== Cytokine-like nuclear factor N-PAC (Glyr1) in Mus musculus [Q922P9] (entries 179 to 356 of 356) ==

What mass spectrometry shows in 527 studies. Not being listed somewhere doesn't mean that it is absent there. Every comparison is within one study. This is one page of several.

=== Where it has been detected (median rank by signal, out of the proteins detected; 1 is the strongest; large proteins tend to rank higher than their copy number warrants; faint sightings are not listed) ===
* Paneth cells — rank 2200 of 4600 (1 study)
* cortical astrocytes — rank 2600 of 6500 (1 study)
* Paneth cells (Mus musculus with Salmonella enterica) — rank 2200 of 4600 (1 study)
* LM3 cells — rank 2500 of 5800 (1 study)
* cardiac endothelial cells — rank 1500 of 2100 (1 study)
* bEnd.3 cells — rank 2400 of 5300 (2 studies, 2100 to 2600)
* distal colon — rank 2500 of 6000 (1 study)
* Hoxb8 progenitor cells — rank 2300 of 4800 (1 study)
* dorsal root ganglion — rank 2900 of 7900 (3 studies, 2900 to 3600)
* adipose tissue — rank 2700 of 6500 (1 study)
* pancreas — rank 2900 of 7400 (2 studies, 2500 to 3200)
* hematopoietic progenitor cells — rank 2700 of 6600 (1 study)
* colon — rank 2200 of 4400 (8 studies, middle half 2000 to 2700)
* tendon — rank 2000 of 3600 (1 study)
* spleen T cells — rank 2000 of 3300 (1 study)
* γδT17 cells — rank 2800 of 6100 (1 study)
* osteoclasts — rank 2100 of 3400 (1 study)
* skin fibroblasts — rank 2600 of 5400 (1 study)
* submandibular gland — rank 2200 of 3900 (1 study)
* brain — rank 2700 of 6000 (28 studies, middle half 2200 to 3200)
* liver — rank 2700 of 5700 (52 studies, middle half 2300 to 3300)
* sublingual gland — rank 2200 of 3900 (1 study)
* cecum — rank 2300 of 4200 (1 study)
* cardiomyocytes — rank 2800 of 5800 (2 studies, 2600 to 3000)
* pancreatic cancer organoids — rank 2600 of 5100 (1 study)
* 3T3-L1 adipocytes — rank 2000 of 3000 (1 study)
* alveolar macrophages — rank 2300 of 4000 (1 study)
* blastocyst — rank 2600 of 5100 (2 studies, 1800 to 3400)
* kidney tubules — rank 2900 of 6100 (2 studies, 2400 to 3400)
* muscle — rank 2200 of 3500 (2 studies, 2000 to 2400)
* C2C12 myotubes — rank 2700 of 5400 (2 studies, 2100 to 3400)
* striatum — rank 3100 of 6500 (5 studies, 2500 to 5100)
* fetal liver HSPCs — rank 2300 of 3800 (1 study)
* skeletal muscle — rank 3300 of 7500 (2 studies, 3200 to 3500)
* CLU177 cells — rank 2500 of 4100 (1 study)
* prefrontal cortex — rank 2900 of 5500 (2 studies, 2700 to 3100)
* granulosa cells — rank 2200 of 3200 (1 study)
* cerebral cortex — rank 3300 of 6800 (6 studies, 280 to 3800)
* small cell lung cancer cells — rank 3100 of 5700 (1 study)
* forepaw — rank 2400 of 3500 (1 study)
* thalamus — rank 3800 of 8800 (1 study)
* sciatic nerve — rank 3400 of 7000 (3 studies, 3000 to 3600)
* hippocampus — rank 3200 of 6000 (15 studies, middle half 2900 to 3500)
* gonadal white adipocytes — rank 3600 of 7600 (1 study)
* epididymal white adipose tissue — rank 3300 of 6200 (3 studies, 2000 to 4000)
* heart left ventricle — rank 3000 of 5100 (2 studies, 2700 to 3300)
* hippocampal CA pyramidal cell layer — rank 2600 of 3800 (1 study)
* circle of Willis — rank 2700 of 4000 (1 study)
* heart — rank 3000 of 4900 (11 studies, middle half 2200 to 3200)
* Hepa 1-6 cells — rank 3400 of 6100 (2 studies, 2900 to 3900)
* brown adipose tissue — rank 3000 of 4700 (7 studies, 1100 to 4700)
* subcutaneous white adipose tissue — rank 3500 of 6100 (3 studies, 2100 to 4000)
* calvarial osteoblasts — rank 3200 of 4800 (1 study)
* aorta — rank 3100 of 4600 (2 studies, 3000 to 3200)
* pericytes — rank 3300 of 5000 (1 study)
* left ventricle — rank 3300 of 5100 (2 studies)
* hypothalamus — rank 3900 of 7100 (3 studies, 2800 to 4000)
* right ventricle — rank 3400 of 4900 (1 study)
* pancreatic epithelial cells — rank 3600 of 5400 (1 study)
* MH22a cells — rank 4300 of 6300 (1 study)
* visceral adipose tissue — rank 5400 of 8700 (1 study)
* subcutaneous adipose tissue — rank 5400 of 8700 (1 study)

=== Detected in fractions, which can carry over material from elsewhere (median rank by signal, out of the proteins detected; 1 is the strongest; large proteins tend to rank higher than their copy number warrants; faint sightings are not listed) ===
* brain, pericentric heterochromatin — rank 130 of 2800 (1 study)
* pluripotent stem cells, chromatin — rank 260 of 5600 (1 study)
* pachytene/diplotene/diakinesis spermatocytes, chromatin — rank 160 of 2000 (1 study)
* C2C12 cells, nucleus — rank 300 of 5800 (1 study)
* leptotene/zygotene spermatocytes, chromatin — rank 160 of 1700 (1 study)
* forebrain excitatory neurons, nucleus — rank 210 of 2100 (1 study)
* liver, nucleus — rank 250 of 2800 (1 study)
* liver, pericentric heterochromatin — rank 220 of 2100 (1 study)
* embryonic stem cells, chromatin — rank 370 of 3400 (6 studies, 210 to 520)
* retina outer nuclear layer, outer nuclear layer — rank 460 of 3200 (1 study)
* early differentiated embryonic stem cells, chromatin — rank 540 of 4200 (1 study)
* brain, nucleus — rank 510 of 3100 (1 study)
* embryonic stem cells, nuclear extract — rank 530 of 3200 (2 studies, 320 to 750)
* induced regulatory T cells, cell surface — rank 460 of 2400 (1 study)
* epiblast stem cells, chromatin — rank 650 of 4000 (1 study)
* embryonic stem cells, nucleus — rank 690 of 4200 (3 studies, 410 to 710)
* spinal cord, insoluble fraction — rank 1100 of 3800 (1 study)
* liver, nuclear extract — rank 1600 of 6500 (1 study)
* lung, nuclear extract — rank 1700 of 7400 (1 study)
* bone marrow, membranes — rank 2000 of 8500 (1 study)
* brain microvessels, microvascular fragments — rank 2200 of 9100 (1 study)
* kidney, nuclear extract — rank 2200 of 7200 (1 study)

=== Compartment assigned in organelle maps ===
* nucleus, including nuclear pore complex — cortical neurons
* nuclear chromatin — E14TG2a cells
* chromatin — E14TG2a cells
* nucleus — RAW264.7 cells

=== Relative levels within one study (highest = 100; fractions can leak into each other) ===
* mesangial cells 100, glomerular endothelial cells 86, podocytes 46
* microglia 100, cultured microglia 21, BV-2 cells 10
* cerebellum 100, hippocampus 38, cerebral cortex 31
* small intestine 100, stomach 75, bone marrow 72, large intestine 69, down to skeletal muscle 26
* fractions of neural stem cells: nucleus 100, whole 50, cytosol 12
* cerebellum 100, olfactory bulb 51, tectum 39, septum 34, down to striatum 31

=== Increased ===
* blastocyst vs full-grown oocyte — blastocysts from C57BL/6J female x PWK/PhJ male mice, cultured in vitro from 8-cell embryos vs full-grown oocytes of C57BL/6J female mice — quantified only in Blastocyst (n=2)
* DSS colitis day 38 vs healthy — decellularized extracellular matrix of colon from mice — 2.3× (n=5)
* DSS colitis day 80 vs healthy — decellularized extracellular matrix of colon from mice — 1.8× (n=5)
* CYLD-deficient vs wild-type, day 4 of reprogramming — mouse embryonic fibroblasts and early iPSC colonies during reprogramming with Yamanaka factors — 1.6× (n=3)
* Clpp knockout plus Lonp1 knockdown vs control — immortalized mouse embryonic fibroblasts — 1.6× (n=3)
* 2i + LIF medium vs serum + LIF medium — 46C mouse embryonic stem cells — 1.6× (n=2)
* 96 h vs 0 h — mouse embryonic stem cell-derived gastruloids — 1.6× (n=3)
* 120 h vs 0 h — mouse embryonic stem cell-derived gastruloids — 1.7× (n=3)
* day 4 neutrophils vs day 0 progenitors, control cells — neutrophils differentiated from mouse Hoxb8 cells for 4 days vs mouse Hoxb8 cell-derived progenitors, before differentiation — 2.5× (n=3)
* unilateral ureteral obstruction vs sham operation — kidney of adult mice — 1.7× (n=5)
* osmotic stress (sucrose 450 mosm/L, 24 h) vs control medium, both mock transfected — mouse embryonic fibroblast (MEF) cells — 1.6× (n=5)
* osmotic stress (sucrose 450 mosm/L, 24 h) vs control medium, both Bpgm knockdown — mouse embryonic fibroblast (MEF) cells — 1.9× (n=5)
* 4 weeks vs 1 week of age — spleen of C57BL/6J mice — 1.6× (n=10)

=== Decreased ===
* LPS + IL-4 stimulation vs naive — primary B cells from mouse lymph nodes, activated in culture — 2.1× (n=3)
* activated vs naive — primary B cells from mouse lymph nodes — 1.8× (n=3)
* LPS and IL-4 (24 h) vs naive — CD19+ B cells sorted from lymph nodes of adult C57BL/6 mice — 1.6× (n=3)
* anti-CD40 + IL-4 (40 h) vs naive — B cells purified from lymph nodes of adult C57BL/6 mice — 3.1× (n=3)
* anti-IgM (40 h) vs naive — B cells purified from lymph nodes of adult C57BL/6 mice — 2.7× (n=3)
* anti-IgM + anti-CD40 (40 h) vs naive — B cells purified from lymph nodes of adult C57BL/6 mice — 3.1× (n=3)
* anti-IgM + anti-CD40 + IL-4 (40 h) vs naive — B cells purified from lymph nodes of adult C57BL/6 mice — 3.3× (n=3)
* anti-IgM + IL-4 (40 h) vs naive — B cells purified from lymph nodes of adult C57BL/6 mice — 3.3× (n=3)
* Compound 27 Elovl1 inhibitor (7 days) vs vehicle — membrane fraction of bone marrow cells from INR leukemic mice co-cultured with bone marrow endothelial cells — 3.4× (n=3)
* CD3/CD28 stimulation for 48 h vs not stimulated, Foxk1 knockout — CD8+ T cells from wild-type mice — 2.2× (n=4)
* ZNG1 mutant vs wild type, both with Beng50 — cultured mouse cells with mutant ZNG1 vs cultured mouse cells with wild-type ZNG1 — 1.6× (n=4)
* epiblast-like stem cells (72 h) vs 2iL ground state — mouse E14Tg2a embryonic stem cells — 1.9× (n=3)
* 2iL to serum/LIF for 1 day vs 2iL — mouse E14Tg2a embryonic stem cells — 1.5× (n=3)
* 2iL to serum/LIF for 3 days vs 2iL — mouse E14Tg2a embryonic stem cells — 1.5× (n=3)
* 2iL to serum/LIF for 7 days vs 2iL — mouse E14Tg2a embryonic stem cells — 1.5× (n=3)
* high-fat diet-induced obesity vs chow-fed control — inguinal white adipose tissue of adult male C57BL/6J mice — 1.8× (n=5)
* AML1-ETO-driven vs MLL-AF9-driven leukemia — leukemia stem cell-enriched GFP+Kit+ bone marrow cells from mice transplanted with LSK cells transduced with an oncogene — 1.6× (n=4)
* hepatocyte Tsc1 knockout with RagA GTP vs wild type — livers of adult female mice after 24 h fasting — 1.4× (n=4)
* 32 °C vs 37 °C, both in 350 mOsm/l medium — quiescent primary lung fibroblasts from mice, grown to confluence in culture — 1.3× (n=2)
* IgE and IL-4 vs untreated — cultured primary mouse mast cells — 1.8× (n=4)
* IL-4 and IL-33 vs untreated — cultured primary mouse mast cells — 1.9× (n=4)
* IgE, IL-4 and IL-33 vs untreated — cultured primary mouse mast cells — 2.3× (n=4)
* 24 h activation with anti-CD3/CD28 vs resting, young mice — naive CD4+ T cells purified from spleens of mice — 1.7× (n=3)
* valinomycin vs vehicle — mouse NIH-3T3 fibroblasts — 2.1× (n=3)
* postnatal day 15 vs day 10 — oocytes isolated from mouse ovaries — 1.7× (n=6)
* round spermatids vs late diplotene spermatocytes — sorted male germ cells from mouse testis — 1.7× (n=3)
* activated (CD11a-positive) vs control (CD11a-negative) CD4+ T cells, in wild-type mice — flow-sorted splenic CD4+ T cells from Plasmodium chabaudi-infected mice at day 6 of infection — 3× (n=3)

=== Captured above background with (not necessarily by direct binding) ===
* Tfam-FLAG vs wild-type anti-FLAG pull-down, high-salt buffer — anti-FLAG pull-downs from crude mitochondria of colon of 13-week-old mice — quantified only in FLAG high salt (n=4)
* MECP2 BioID pull-down vs luciferase BioID control — BioID streptavidin pull-downs from cultured mouse cortical neurons — 5.9× (n=3)
* FUS pull-down vs control pull-down — affinity pull-downs from cultured mouse cells — 7.5× (n=4)
* anti-GR pull-down vs IgG pull-down, in wild-type cells — anti-GR ChIP pull-downs from mouse embryonic fibroblasts — quantified only in wild-type GR (n=3)
* CBX1 reader-BASU pull-down vs nuclear BASU alone — streptavidin pull-downs of nuclear lysates from mouse embryonic stem cells expressing BASU-tagged constructs — 3× (n=4)
* CBX7-TAF3 dual reader-BASU pull-down vs nuclear BASU alone — streptavidin pull-downs of nuclear lysates from mouse embryonic stem cells expressing BASU-tagged constructs — 3.6× (n=4)
* TAF3 reader-BASU pull-down vs nuclear BASU alone — streptavidin pull-downs of nuclear lysates from mouse embryonic stem cells expressing BASU-tagged constructs — 3.6× (n=4)
* MBD1 MBD reader-BASU pull-down vs nuclear BASU alone — streptavidin pull-downs of nuclear lysates from mouse embryonic stem cells expressing BASU-tagged constructs — 2.9× (n=4)
* TRF2 ChIP vs IgG ChIP — ChIP pull-downs of crosslinked chromatin from mouse liver — 2.5× (n=4)
* Tfam-FLAG vs wild-type anti-FLAG pull-down, low-salt buffer — anti-FLAG pull-downs from crude mitochondria of liver of 13-week-old mice — quantified only in FLAG low salt (n=4)
* GST-Zfp697 pull-down vs GST alone — GST pull-downs from nuclear extracts of livers of adult male C57BL/6N mice — quantified only in GST-Zfp697 (n=3)
* altSFPQ pull-down vs empty vector — co-immunoprecipitations from mouse N2A cells expressing HA-tagged human SFPQ variants or empty vector — 2.1× (n=4)
* MCM2-TurboID pull-down vs control — streptavidin pull-downs of biotinylated proteins from S-phase synchronized mouse NIH3T3 cells — quantified only in MCM2 (n=2)
* POLE3-TurboID pull-down vs control — streptavidin pull-downs of biotinylated proteins from S-phase synchronized mouse NIH3T3 cells — quantified only in POLE3 (n=2)
* FOXL2 antibody pull-down vs no-antibody control, 8 weeks — chromatin from ovaries of 8-week-old C57BL/6 mice — quantified only in 8 wk FOXL2 (n=4)
* EED pull-down from wild-type vs Eed knockout cells — anti-EED pull-downs from mouse trophoblast stem cells — 4.3× (n=3)

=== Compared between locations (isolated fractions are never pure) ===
* brain capillary fraction vs whole brain lysate — Mus musculus — 3.7× higher (n=4)
* isolated brain endothelial cells vs full brain tissue — Mus musculus — 3.5× higher (n=4)
* cerebellum vs hippocampus, males — Mus musculus synaptic membranes — 4× higher (n=4)
* cerebellum vs frontal cortex — Mus musculus — 2.9× higher (n=8)
* lung vs liver, ZT7 — Mus musculus nuclear extract — 2.4× lower (n=3)
* nucleus vs whole cell input — mouse neural stem cells — 2× higher (n=4)
* nucleus vs cytosol — mouse neural stem cells — 8.6× higher (n=4)
* podocytes vs endothelial cells — Mus musculus — 1.9× lower (n=5)
* outer nuclear layer vs photoreceptor segments, in control mice — Mus musculus — 10× higher (n=6)
* TIS vs parental cell lysate — Mus musculus T-cell blasts — quantified only in CD4 T cells (n=3)

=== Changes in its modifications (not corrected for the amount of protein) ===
* S113 phosphorylation (Q922P9): dexamethasone vs untreated, both insulin-stimulated — mouse 3T3-L1 adipocytes differentiated in culture — 2.3× higher (n=4)
* S113 phosphorylation (Q922P9): pilocarpine-induced status epilepticus vs mock treatment, both 4 h after, diazepam given to both — hippocampus of adult male C57BL/6N mice — 2.6× higher (n=4)
* S113 phosphorylation (Q922P9): pilocarpine-induced status epilepticus vs mock treatment, both 24 h after, diazepam given to both — hippocampus of adult male C57BL/6N mice — 3.1× higher (n=4)
* S114 phosphorylation (Q922P9): pilocarpine-induced status epilepticus vs mock treatment, both 4 h after, diazepam given to both — hippocampus of adult male C57BL/6N mice — 3.4× higher (n=4)
* S122 phosphorylation (Q922P9): pilocarpine-induced status epilepticus vs mock treatment, both 4 h after, diazepam given to both — hippocampus of adult male C57BL/6N mice — 1.5× higher (n=4)
* S130 phosphorylation (Q922P9): insulin stimulation vs no insulin, both untreated — 3T3-L1 adipocytes differentiated in culture from fibroblasts — 5.7× higher (n=4)
* S130 phosphorylation (Q922P9): insulin (100 nM, 10 min) vs no insulin, in control cells — mouse 3T3-L1 adipocytes differentiated in culture — 2.6× higher (n=6)
* S130 phosphorylation (Q922P9): insulin (100 nM, 10 min) vs no insulin, in dexamethasone-treated cells — mouse 3T3-L1 adipocytes differentiated in culture — 1.8× higher (n=4)
* S130 phosphorylation (Q922P9): insulin (100 nM, 10 min) vs no insulin, in MPQ-treated cells — mouse 3T3-L1 adipocytes differentiated in culture — 3.2× higher (n=4)
* S130 phosphorylation (Q922P9): insulin (100 nM, 10 min) vs no insulin, in antimycin A-treated cells — mouse 3T3-L1 adipocytes differentiated in culture — 3.2× higher (n=4); this study has 2 more such comparisons
* S130 phosphorylation (Q922P9): JAK2 V617F vs wild-type JAK2, both untreated — mouse Ba/F3 pro-B cells expressing JAK2 — 2.6× higher (n=4)
* S130 phosphorylation (Q922P9): EPO vs untreated, wild-type JAK2 — mouse Ba/F3 pro-B cells expressing JAK2 — 2.1× higher (n=4)
* S130 phosphorylation (Q922P9): day 3 vs day 1 after plating, Erk1 R84H — mouse NIH3T3 cell clones stably expressing human Erk1 — 2.7× lower (n=3)
* S151 phosphorylation (Q922P9): 4OHT induction of cRAF-ErT2 (2 h) vs non-induced, both with DMSO — Erk1-knockout, Erk2-null mouse embryonic stem cells expressing analogue-sensitive Erk2 Q103A and inducible cRAF-ErT2 — 2× lower (n=3)
* S151 phosphorylation (Q922P9): pilocarpine-induced status epilepticus vs mock treatment, both 4 h after, diazepam given to both — hippocampus of adult male C57BL/6N mice — 1.8× lower (n=4)
* S166 phosphorylation (Q922P9): JAK2 V617F vs wild-type JAK2, both untreated — mouse Ba/F3 pro-B cells expressing JAK2 — quantified only in V617F untreated (n=4)
* S166 phosphorylation (Q922P9): 72 h of epiblast-like cell induction vs untreated — mouse embryonic stem cells (E14TG2a) differentiated towards epiblast-like cells — 2× lower (n=4)
* T148 phosphorylation (Q922P9): pilocarpine-induced status epilepticus vs mock treatment, both 24 h after, diazepam given to both — hippocampus of adult male C57BL/6N mice — 1.4× higher (n=4)